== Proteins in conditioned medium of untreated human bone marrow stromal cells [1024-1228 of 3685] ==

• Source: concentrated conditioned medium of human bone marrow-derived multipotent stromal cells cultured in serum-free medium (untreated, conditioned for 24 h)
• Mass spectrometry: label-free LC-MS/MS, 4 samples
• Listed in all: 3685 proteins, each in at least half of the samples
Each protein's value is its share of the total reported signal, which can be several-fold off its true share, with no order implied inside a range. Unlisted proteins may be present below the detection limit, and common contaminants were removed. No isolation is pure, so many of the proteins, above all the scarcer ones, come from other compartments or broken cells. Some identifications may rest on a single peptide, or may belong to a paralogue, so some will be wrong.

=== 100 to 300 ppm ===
AACS; ACTR1B; ARMT1; BTF3L4; CCN1; CRACR2B; CTNNB1; DENR; DLST; DYNC1I2; ECH1.
EIF3C/EIF3CL; GNA13; GPS1; GPX7; HAL; LAMC2; LIF; LMO7; MGAT5; MYO1C; NENF.
NNMT; PBDC1; PCOLCE2; PDLIM1; PFDN6; PICALM; PSMB8; PSMC1; PSME2; PTPRG; RPL22.
RPS5; SOD1; STK24/STK26; SUMO1/SUMO1P1; TNPO1; TUBAL3; UBXN1; UROD; ZNF367.

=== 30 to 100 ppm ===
ACO1; ACOT7; ACTA2/ACTG2; ACY1; ADAMTS2; ADD1; ADI1; ADIRF; ADSL.
AP1M1; ARSB; ATP5F1A; ATP5F1D; ATP6V1G1; BAG2; BLVRA; BMPER; BOLA2.
C11orf68; C4A/C4B; CAB39; CAD; CAMK2D; CAPG; CASP6; CBX3; CD276.
CDC34/UBE2R2; CDH6; CDKN2A/CDKN2B; CEMIP; CEP170; CLIC5/CLIC6; CLNS1A; CNBP; COMP.
COPS2; COPS6; CRABP2; CREG1; CRIM1; CXCL8; CYB5R3; CYGB; DCTN1.
DCXR; DDX1; DLD; DNAJB4; DNAJC8; DNPEP; DPP7; ECHS1; EHD1/EHD3.
EHD2; EIF2S1; EIF3E; EIF3I; EIF4G1; EIF5; EML2; ENPP1; EPB41L2.
ESYT1; EWSR1; FNTA; FRZB; GALC; GBA1; GLB1; GNA11; GPNMB.
GSPT2; GSTT1; GYS1; H1-2/H1-3/H1-4; H1-5; HADH; HAS1; HEBP1; HMOX1.
HSBP1; HSP90AB4P; IARS1; IDE; IGF2R; KHSRP; KPNA3; LAMA2; LAP3.
LARP1; MAN1B1; MCAM; MCRIP1; MET; MGAT2; MYO1B; NAA25; NAMPT.
NECTIN2; NFASC; NHLRC2; NIPSNAP3B/NIPSNAP3A; NPTN; OLA1; PACSIN2; PFDN1; PGP.
PGRMC1; PIN1; PLA2G15; PLXNB2; POGLUT3; PPP1R12A; PPP1R7; PRKACG/PRKACA/PRKACB; PRKAR1A.
PRPH; PSMC5; PSMD7; PTK7; PTPRK; PURA; RAB35; RAB6A; RANBP3.
RANBP6; RARS1; RBBP9; RGMB; RNASE4; RNASET2; RPE; RPL31; RPL9.
RPS20; RRAS; RTRAF; SDF2; SEC24D; SERPINB8; SGSM2; SNRPGP15/SNRPG; SORBS3.
SRP9; SSBP1; SURF4; TIAL1/TIA1; TINAGL1; TMED9; TOM1; TOR1B; TRIM28.
UBAP2L; UBFD1; UFD1; VASP; VBP1; WDR77; XPOT; XRCC6; YAP1.
YKT6.